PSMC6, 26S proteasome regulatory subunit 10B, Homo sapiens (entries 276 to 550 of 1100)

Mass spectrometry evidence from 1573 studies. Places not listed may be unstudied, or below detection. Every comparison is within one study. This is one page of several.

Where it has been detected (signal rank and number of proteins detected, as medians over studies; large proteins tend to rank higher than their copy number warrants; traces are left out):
  ES-2 cells | #540 of 4800 (1 study)
  MelJuSo cells | #550 of 5000 (2 studies, 540 to 560)
  AC16 cells | #630 of 6500 (2 studies, 340 to 910)
  T24 cells | #520 of 4400 (4 studies, 310 to 650)
  cortical organoids | #540 of 4800 (5 studies, 230 to 940)
  NT2-D1 cells | #540 of 4800 (1 study)
  AML blasts | #590 of 5800 (2 studies, 350 to 840)
  NB4 cells | #550 of 4900 (2 studies, 470 to 620)
  CHME3 cells | #480 of 3800 (1 study)
  intervertebral disc | #290 of 1400 (1 study)
  SK-MEL-28 cells | #660 of 7000 (2 studies, 450 to 860)
  activated CD4+ T cells | #460 of 3400 (1 study)
  myoblasts | #410 of 2700 (2 studies, 340 to 470)
  myospheres | #390 of 2500 (1 study)
  patient-derived tumoroids | #650 of 6600 (1 study)
  brainstem organoids | #440 of 3000 (1 study)
  OE33 cells | #540 of 4600 (2 studies, 440 to 640)
  umbilical vein endothelial cells | #510 of 4100 (6 studies, 320 to 1000)
  liver microtissues | #290 of 1300 (1 study)
  Huh7 cells (Homo sapiens with MERS coronavirus) | #660 of 6900 (1 study)
  HPAC cells | #390 of 2400 (3 studies, 250 to 500)
  myoblasts (Homo sapiens with Zika virus) | #460 of 3300 (1 study)
  H1299 cells | #690 of 7300 (3 studies, 610 to 720)
  memory T cells | #600 of 5500 (1 study)
  NALM-6 cells | #730 of 8100 (1 study)
  cardiac organoids | #580 of 5200 (2 studies, 450 to 720)
  ChiPS4 cells | #500 of 3900 (1 study)
  right atrium | #580 of 5200 (2 studies, 500 to 670)
  SW1463 cells | #750 of 8600 (1 study)
  THP-1 cells (Homo sapiens with Mycobacterium marinum) | #450 of 3100 (1 study)
  Mono-Mac-6 cells | #620 of 6000 (1 study)
  bone marrow mesenchymal stromal cells | #560 of 4800 (2 studies, 530 to 590)
  DKFZ-BT66 cells | #610 of 5700 (1 study)
  limbal epithelial stem cells | #520 of 4100 (1 study)
  epidermal keratinocytes | #440 of 2900 (3 studies, 370 to 920)
  WM-266-4 cells | #400 of 2500 (1 study)
  chorionic villi | #320 of 1500 (1 study)
  LM3 cells | #590 of 5300 (1 study)
  EOL-1 cells | #620 of 5900 (1 study)
  2-cell embryo | #630 of 6100 (1 study)
  MDA-MB-231 cells | #520 of 4100 (40 studies, middle half 420 to 660)
  tumor pericytes | #610 of 5600 (1 study)
  A375 cells | #610 of 5600 (16 studies, middle half 460 to 780)
  HEK293 cells | #600 of 5400 (53 studies, middle half 490 to 860)
  neuroblastoma cells | #390 of 2300 (2 studies, 280 to 500)
  adrenal medulla | #400 of 2400 (1 study)
  bronchial epithelial cells (Homo sapiens with Severe acute respiratory syndrome coronavirus 2) | #600 of 5400 (1 study)
  HK-2 cells (Homo sapiens with Severe acute respiratory syndrome coronavirus 2) | #540 of 4300 (1 study)
  IGROV1 cells | #590 of 5200 (1 study)
  UPMM3 cells | #460 of 3200 (1 study)
  HFF-1 cells (Homo sapiens with Human betaherpesvirus 5) | #580 of 5100 (1 study)
  nasal epithelium ALI culture | #540 of 4300 (1 study)
  HEK293 Flp-In cells | #750 of 8400 (1 study)
  lung microvascular endothelial cells | #560 of 4600 (1 study)
  trophoblast stem cells | #590 of 5200 (2 studies, 330 to 860)
  HCC38 cells | #260 of 960 (1 study)
  SK-N-SH cells (Homo sapiens with West Nile virus) | #470 of 3200 (1 study)
  K562 cells | #630 of 5900 (24 studies, middle half 500 to 820)
  HCT116 cells | #590 of 5100 (34 studies, middle half 510 to 760)
  sensorimotor cortex | #470 of 3200 (1 study)
  nasal epithelium ALI culture (Homo sapiens with Severe acute respiratory syndrome coronavirus 2) | #540 of 4300 (1 study)
  Huh1 cells | #640 of 5900 (2 studies, 420 to 860)
  HAP1 cells | #700 of 7000 (12 studies, middle half 520 to 840)
  mesenchymal stem cells | #580 of 4800 (4 studies, 460 to 880)
  HFFF-TERT fibroblasts | #690 of 6900 (2 studies, 650 to 740)
  induced neurons | #640 of 5900 (5 studies, 380 to 1400)
  CFPAC-1 cells | #390 of 2200 (2 studies, 350 to 430)
  Huh7 cells | #680 of 6500 (14 studies, middle half 440 to 790)
  ovarian tumor | #720 of 7300 (3 studies, 680 to 1400)
  iPSC-derived astrocytes | #690 of 6800 (4 studies, 560 to 780)
  PNT1A cells | #610 of 5300 (1 study)
  kidney tubulointerstitium | #690 of 6800 (1 study)
  UPMM2 cells | #460 of 3000 (1 study)
  A431 cells | #660 of 6200 (4 studies, 400 to 1400)
  H1975 cells | #460 of 3000 (1 study)
  urothelial tumor cells | #510 of 3700 (1 study)
  gingival fibroblasts (Homo sapiens with Human alphaherpesvirus 1) | #610 of 5200 (1 study)
  induced hepatocytes | #640 of 5900 (1 study)
  OCI-AML5 cells | #650 of 5900 (1 study)
  DU145 cells | #660 of 6200 (2 studies, 360 to 970)
  Flp-In T-REx 293 cells | #770 of 8300 (1 study)
  entorhinal cortex | #590 of 4800 (1 study)
  T47D cells | #550 of 4300 (8 studies, middle half 500 to 670)
  LUHMES cells | #580 of 4700 (2 studies, 370 to 790)
  MKL-1 cells (Homo sapiens with Merkel cell polyomavirus) | #530 of 3900 (1 study)
  oocytes | #370 of 1900 (1 study)
  brain organoids (Homo sapiens with Oropouche virus) | #620 of 5200 (1 study)
  aortic endothelial cells | #670 of 6100 (2 studies, 640 to 700)
  glioma stem cells | #720 of 7000 (3 studies, 630 to 1000)
  Merkel cell carcinoma xenograft tumor (Homo sapiens with Mus musculus) | #890 of 11000 (1 study)
  SCaBER cells | #630 of 5400 (1 study)
  KM12L4a cells | #640 of 5600 (1 study)
  liver endothelial cells | #790 of 8400 (1 study)
  induced regulatory T cells | #510 of 3500 (1 study)
  tumor-associated macrophages | #590 of 4700 (2 studies, 460 to 710)
  HSMM-C3 cells | #550 of 4100 (1 study)
  BT-20 cells | #670 of 6000 (2 studies, 630 to 710)
  HFFF-TERT fibroblasts (Homo sapiens with Vaccinia virus) | #720 of 6900 (2 studies, 660 to 780)
  NCI-H2030 cells | #650 of 5600 (2 studies, 500 to 800)
  iPSC-derived cardiomyocytes | #590 of 4600 (8 studies, middle half 420 to 680)
  SK-N-SH cells (Homo sapiens with Japanese encephalitis virus) | #490 of 3200 (1 study)
  THP-1 cells (Homo sapiens with Semliki Forest virus) | #610 of 4900 (1 study)
  K029A cells | #700 of 6600 (1 study)
  H441 cells | #760 of 7600 (3 studies, 650 to 1700)
  MO3.13 cells | #370 of 1800 (4 studies, 270 to 840)
  92-1 cells | #470 of 2900 (1 study)
  iPSC-derived midbrain progenitor cells | #710 of 6700 (1 study)
  prostate tumor xenograft | #340 of 1500 (1 study)
  prostate cancer cells | #730 of 7100 (3 studies, 470 to 1200)
  AsPC-1 cells | #550 of 4000 (3 studies, 470 to 610)
  SK-HEP-1 cells | #530 of 3600 (1 study)
  RMG-1 cells | #440 of 2500 (1 study)
  HFF-1 cells (Homo sapiens with Monkeypox virus) | #480 of 3000 (1 study)
  U937 cells | #640 of 5400 (6 studies, 480 to 880)
  MCF7 cells | #560 of 4100 (38 studies, middle half 410 to 640)
  choroid plexus organoids | #700 of 6300 (1 study)
  epidermis of skin equivalent | #530 of 3700 (1 study)
  lung adenocarcinoma cells | #660 of 5600 (3 studies, 180 to 940)
  kidney tubular epithelial cells | #840 of 9200 (1 study)
  U-87 MG cells | #640 of 5200 (4 studies, 580 to 680)
  bone marrow reticulocytes | #370 of 1700 (1 study)
  blood outgrowth endothelial cells | #810 of 8300 (1 study)
  HepG2 cells | #690 of 6000 (20 studies, middle half 540 to 870)
  CD8+ CAR-T cells | #710 of 6400 (1 study)
  H226 cells | #500 of 3100 (1 study)
  HGEK-16 gingival keratinocytes (Homo sapiens with Aggregatibacter aphrophilus) | #510 of 3300 (1 study)
  left atrium | #650 of 5300 (1 study)
  LNCaP cells | #630 of 5000 (8 studies, middle half 470 to 790)
  H292 cells | #360 of 1700 (1 study)
  HPDE cells | #450 of 2500 (1 study)
  HGEK-16 gingival keratinocytes (Homo sapiens with Aggregatibacter aphrophilus with Aggregatibacter actinomycetemcomitans) | #520 of 3300 (1 study)
  SK-N-SH cells | #520 of 3300 (1 study)
  LOUCY cells | #540 of 3600 (1 study)
  lymphoblastoid cells | #540 of 3600 (2 studies, 500 to 580)
  SK-N-SH cells (Homo sapiens with Severe acute respiratory syndrome coronavirus 2) | #610 of 4600 (1 study)
  red blood cells | #210 of 550 (7 studies, 160 to 310)
  microglia | #760 of 7200 (1 study)
  SKM-1 cells | #700 of 6000 (1 study)
  T-REx-293 cells | #760 of 7100 (2 studies, 580 to 930)
  CaOV3 cells | #640 of 5000 (1 study)
  A375R cells | #680 of 5600 (1 study)
  cardiac fibroblasts | #510 of 3200 (2 studies, 430 to 590)
  peripheral blood mononuclear cells | #700 of 5900 (5 studies, 280 to 2000)
  SU-DIPGXIII cells | #460 of 2600 (1 study)
  bone marrow stromal stem cells | #550 of 3700 (1 study)
  bronchial epithelial cells (Homo sapiens with Severe acute respiratory syndrome-related coronavirus) | #670 of 5400 (1 study)
  skin fibroblasts | #580 of 4100 (9 studies, middle half 540 to 740)
  sperm | #460 of 2600 (9 studies, middle half 300 to 600)
  Kasumi-1 cells | #610 of 4500 (3 studies, 360 to 620)
  BT-474 cells | #700 of 5800 (4 studies, 680 to 1300)
  AC16 cells (Homo sapiens with Severe acute respiratory syndrome coronavirus 2) | #610 of 4400 (1 study)
  HaCaT cells (Homo sapiens with Human alphaherpesvirus 1) | #700 of 5800 (1 study)
  iPSC-derived midbrain dopaminergic neurons | #760 of 6800 (2 studies, 460 to 1100)
  HFF-1 cells | #630 of 4700 (4 studies, 450 to 780)
  brain microvascular endothelial cells | #640 of 4900 (5 studies, 530 to 960)
  SeAx cells | #540 of 3500 (1 study)
  EA.hy926 cells | #820 of 7900 (2 studies, 410 to 1200)
  ME-1 cells | #700 of 5800 (1 study)
  HBLAK cells | #450 of 2400 (1 study)
  BEAS-2B cells | #460 of 2500 (3 studies, 350 to 920)
  CHLA-266 cells | #480 of 2700 (1 study)
  HGEK-16 gingival keratinocytes (Homo sapiens with Aggregatibacter actinomycetemcomitans) | #530 of 3300 (1 study)
  iPS cells | #540 of 3400 (5 studies, 430 to 600)
  metastatic tumor | #420 of 2100 (1 study)
  cortical neurons | #430 of 2200 (1 study)
  hepatic stellate cells | #750 of 6400 (1 study)
  T-ALL cells | #640 of 4800 (2 studies, 600 to 680)
  PC-3 and PC-3M cells | #480 of 2600 (1 study)
  JeKo-1 cells | #700 of 5500 (1 study)
  low-density neutrophils | #530 of 3200 (1 study)
  BT-549 cells | #720 of 5900 (4 studies, 580 to 1200)
  iPSC-derived astrocytes (Homo sapiens with JC polyomavirus) | #820 of 7600 (1 study)
  pancreatic stellate cells | #490 of 2800 (2 studies, 280 to 710)
  Jurkat cells | #710 of 5600 (19 studies, middle half 590 to 920)
  granulosa cells | #600 of 4000 (4 studies, 500 to 770)
  RERF-LC-KJ cells | #540 of 3300 (1 study)
  MEG-01 cells | #810 of 7300 (2 studies, 680 to 950)
  perirhinal cortex | #670 of 4900 (1 study)
  honeycomb cyst airway | #570 of 3500 (1 study)
  HK-2 cells | #650 of 4600 (2 studies, 560 to 740)
  PL-21 cells | #730 of 5700 (1 study)
  THP-1 cells | #640 of 4400 (20 studies, middle half 510 to 730)
  SUIT-2 cells | #460 of 2300 (2 studies)
  OVCAR-8 cells | #750 of 6000 (3 studies, 650 to 790)
  MCF7 and T47D cells | #830 of 7400 (1 study)
  BPH1 cells | #380 of 1600 (1 study)
  HMy2.C1R cells | #850 of 7700 (1 study)
  CA1 region of hippocampus | #710 of 5300 (1 study)
  air-liquid interface bronchial epithelial cultures (Homo sapiens with Rhinovirus C) | #420 of 1900 (1 study)
  alveolar type 2 epithelial cells | #500 of 2600 (1 study)
  NCM460 cells | #360 of 1300 (1 study)
  dermal fibroblasts | #720 of 5300 (10 studies, middle half 680 to 830)
  CD4+CCR6+ T cells | #690 of 5000 (1 study)
  JHOC-5 cells | #810 of 6900 (2 studies, 560 to 1100)
  D283 Med cells | #960 of 9600 (1 study)
  endothelial cells | #510 of 2700 (2 studies, 390 to 620)
  cancer-associated fibroblasts | #810 of 6700 (2 studies, 420 to 1200)
  dermal microvascular endothelial cells | #810 of 6700 (2 studies, 640 to 970)
  451Lu cells | #620 of 4000 (1 study)
  right ventricle myocardium | #510 of 2600 (1 study)
  melanoma | #850 of 7300 (3 studies, 830 to 970)
  UMRC-2 cells | #490 of 2400 (1 study)
  peripheral blood leukemia cells | #740 of 5600 (3 studies, 730 to 800)
  regulatory T cells | #550 of 3100 (1 study)
  T cells | #610 of 3700 (7 studies, 340 to 1100)
  hepatocyte-like cells | #570 of 3300 (1 study)
  KGN cells | #640 of 4100 (3 studies, 550 to 800)
  HPB-ALL cells | #570 of 3200 (1 study)
  HEK293A cells | #660 of 4400 (1 study)
  neural stem cell spheroids | #510 of 2600 (1 study)
  fibroblasts (Homo sapiens with Human betaherpesvirus 5) | #830 of 6900 (1 study)
  HSC-6 cells | #570 of 3200 (1 study)
  skeletal muscle myotubes | #580 of 3400 (2 studies, 570 to 600)
  vertebra | #760 of 5700 (1 study)
  retinal pigment epithelium | #840 of 7100 (1 study)
  ARPE-19 cells | #810 of 6600 (2 studies, 760 to 870)
  lung tumor | #690 of 4700 (5 studies, 510 to 1000)
  bone marrow plasma cells | #700 of 4900 (2 studies, 700 to 710)
  MM.1S cells | #760 of 5600 (8 studies, middle half 650 to 920)
  endothelial colony forming cells | #920 of 8300 (1 study)
  KARPAS-45 cells | #580 of 3400 (1 study)
  retina | #640 of 4100 (2 studies, 330 to 960)
  fibroblasts | #760 of 5700 (6 studies, 560 to 1200)
  MKN cells | #480 of 2200 (1 study)
  conventional CD4+ T cells | #550 of 3000 (1 study)
  dental pulp stem cells | #670 of 4400 (1 study)
  HMEC-1 cells | #590 of 3300 (1 study)
  HCC1937 cells | #650 of 4100 (1 study)
  HT-29 cells | #860 of 7100 (6 studies, 530 to 2300)
  CD8+ T cell clones | #540 of 2800 (1 study)
  A549-ACE2 cells (Homo sapiens with Severe acute respiratory syndrome-related coronavirus) | #770 of 5700 (1 study)
  valve interstitial cells | #890 of 7600 (1 study)
  OVSAHO cells | #720 of 5000 (1 study)
  intestine | #520 of 2600 (1 study)
  stratum corneum | #610 of 3500 (1 study)
  PEER cells | #600 of 3400 (1 study)
  bone marrow leukemic blasts | #480 of 2200 (1 study)
  786-O cells | #450 of 1900 (2 studies, 430 to 470)
  astrocytes | #650 of 4000 (3 studies, 590 to 840)
  naive T cells | #760 of 5400 (1 study)
  SCC13 cells | #690 of 4400 (1 study)
  CCRF-CEM cells | #630 of 3600 (1 study)
  internal thoracic artery endothelial cells | #570 of 3000 (1 study)
  SaOS-2 cells | #770 of 5400 (2 studies, 560 to 970)
  HEL cells | #780 of 5500 (1 study)
  neural progenitor cells | #490 of 2200 (5 studies, 320 to 700)
  stem cell-derived cerebral organoids | #780 of 5600 (1 study)
  prostate cancer organoids | #890 of 7100 (1 study)
  HCCLM3 cells | #810 of 5800 (1 study)
  colon goblet cells | #870 of 6800 (1 study)
  monocytes (Homo sapiens with Zika virus) | #560 of 2800 (1 study)
  MRC-5 cells | #520 of 2400 (2 studies, 510 to 530)
  Caki-1 cells | #500 of 2200 (3 studies, 430 to 730)
  RPTEC/TERT1 cells | #620 of 3300 (2 studies, 470 to 760)
  Capan-2 cells | #520 of 2400 (3 studies, 360 to 600)
  midbrain organoids | #710 of 4400 (2 studies, 540 to 870)
  Hs68 cells | #360 of 1200 (1 study)
  HCC827 cells | #720 of 4500 (2 studies, 420 to 1000)
  skin tumor | #870 of 6500 (1 study)
  AML cells | #830 of 5800 (4 studies, 390 to 1300)
  HGEK-16 gingival keratinocytes | #610 of 3100 (1 study)
  paraganglioma | #650 of 3500 (1 study)
  ML-2 cells | #840 of 5800 (1 study)
  Hs 766T cells | #540 of 2400 (2 studies, 510 to 570)
  vertebra bone marrow | #820 of 5400 (1 study)
  monocytes | #600 of 2900 (4 studies, 450 to 810)
  small airway | #570 of 2600 (1 study)
  SNU-387 cells | #880 of 6300 (2 studies, 610 to 1100)
  LPS141 cells | #900 of 6600 (1 study)
  OMM2.5 cells | #640 of 3400 (1 study)
  peripheral blood AML blasts | #830 of 5500 (1 study)
  HaCaT cells | #540 of 2300 (10 studies, middle half 450 to 690)
  ovarian clear cell carcinoma cells | #880 of 6100 (1 study)
  SCC-25 cells | #640 of 3300 (1 study)
  Huh7 cells (Homo sapiens with Zika virus) | #480 of 1800 (1 study)